**TG 22:6_36:1**

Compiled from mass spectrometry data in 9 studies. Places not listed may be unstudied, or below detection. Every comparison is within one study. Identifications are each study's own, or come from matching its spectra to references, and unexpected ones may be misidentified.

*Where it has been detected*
• blood plasma (Homo sapiens) [2 studies]
• liver (Mus musculus) [2 studies]
• blood serum (Homo sapiens) [1 study]
• MCF-7 cells (Homo sapiens) [1 study]
• T-47D cells (Homo sapiens) [1 study]
• A549 cells (Homo sapiens) [1 study]
• bone marrow-derived macrophages (Mus musculus) [1 study]
• liver tumor (Mus musculus) [1 study]

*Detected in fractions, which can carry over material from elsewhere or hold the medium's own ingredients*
• SH-SY5Y cells, endolysosomes (Homo sapiens) [1 study]

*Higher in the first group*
• acetylated LDL preload vs untreated, in bone marrow-derived macrophages from male C57BL/6J mice: 10× (n=4)
• TLR3 ligand (48 h) vs untreated, in bone marrow-derived macrophages from male C57BL/6J mice: 33× (n=4)
• TLR4 ligand (48 h) vs untreated, in bone marrow-derived macrophages from male C57BL/6J mice: 52× (n=4)
• TLR3 ligand (48 h) vs no ligand, both preloaded with acetylated LDL, in bone marrow-derived macrophages from male C57BL/6J mice: 4.3× (n=4); this study has 2 more such comparisons
• TLR3 ligand (24 h) vs untreated, in bone marrow-derived macrophages differentiated in culture from C57BL/6J mice: 9.3× (n=4)
• TLR4 ligand (24 h) vs untreated, in bone marrow-derived macrophages differentiated in culture from C57BL/6J mice: 5.7× (n=4)
• TLR3 ligand (48 h) vs untreated, in bone marrow-derived macrophages differentiated in culture from C57BL/6J mice: 31× (n=4)
• TLR4 ligand (48 h) vs untreated, in bone marrow-derived macrophages differentiated in culture from C57BL/6J mice: 15× (n=4)
• TLR7 ligand (48 h) vs untreated, in bone marrow-derived macrophages differentiated in culture from C57BL/6J mice: 2.3× (n=4)
• TLR3 ligand (48 h) vs untreated, wild type, in bone marrow-derived macrophages from C57BL/6J mice: 27× (n=3)
• TLR4 ligand (48 h) vs untreated, wild type, in bone marrow-derived macrophages from C57BL/6J mice: 20× (n=4)
• TLR3 ligand (48 h) vs untreated, TRIF knockout, in bone marrow-derived macrophages from C57BL/6J mice: 1.6× (n=4)
• TLR4 ligand (48 h) vs untreated, TRIF knockout, in bone marrow-derived macrophages from C57BL/6J mice: 3.5× (n=3)
• TLR3 ligand (48 h) vs untreated, in bone marrow-derived macrophages from C57BL/6J mice: 56× (n=4)
• TLR4 ligand (48 h) vs untreated, in bone marrow-derived macrophages from C57BL/6J mice: 15× (n=4)
• TLR7 ligand (48 h) vs untreated, in bone marrow-derived macrophages from C57BL/6J mice: 6.3× (n=4)
• TLR9 ligand (48 h) vs untreated, in bone marrow-derived macrophages from C57BL/6J mice: 2.4× (n=4)
• TLR4 ligand (48 h) vs untreated, in MyD88 knockout, in bone marrow-derived macrophages from C57BL/6J mice: 2.4× (n=4)
• interferon-gamma vs untreated, in bone marrow-derived macrophages from C57BL/6J mice, wild-type: 2.7× (n=4)
• TLR3 ligand vs untreated, in bone marrow-derived macrophages from C57BL/6J mice, wild-type: 26× (n=4)
• TLR4 ligand vs untreated, in bone marrow-derived macrophages from C57BL/6J mice, wild-type: 5.7× (n=4)
• TLR4 ligand plus interferon-gamma vs untreated, in bone marrow-derived macrophages from C57BL/6J mice, wild-type: 20× (n=4)
• TLR4 ligand plus interferon-gamma vs untreated, in IFNAR knockout cells, in bone marrow-derived macrophages from C57BL/6J mice, IFNAR knockout: 13× (n=4)
• high fat diet vs control diet, both PBS injected, in liver of adult male C57BL/6N mice: 18× (n=4)
• giredestrant (7 days) vs DMSO, in human MCF-7 breast cancer cells: 2.5× (n=4)
• giredestrant (14 days) vs DMSO, in human MCF-7 breast cancer cells: 1.6× (n=4)
• giredestrant (1 nM, 7 days) vs DMSO, in human MCF-7 breast cancer cells: 2.7× (n=4)
• giredestrant plus palbociclib (7 days) vs DMSO, in human MCF-7 breast cancer cells: 5.8× (n=4)

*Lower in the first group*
• TLR2 ligand (48 h) vs untreated, in bone marrow-derived macrophages from male C57BL/6J mice: 2× (n=4)
• TLR9 ligand (48 h) vs untreated, in bone marrow-derived macrophages from male C57BL/6J mice: 2× (n=4)
• TLR4 ligand vs untreated, in IFNAR knockout cells, in bone marrow-derived macrophages from C57BL/6J mice, IFNAR knockout: 1.6× (n=4)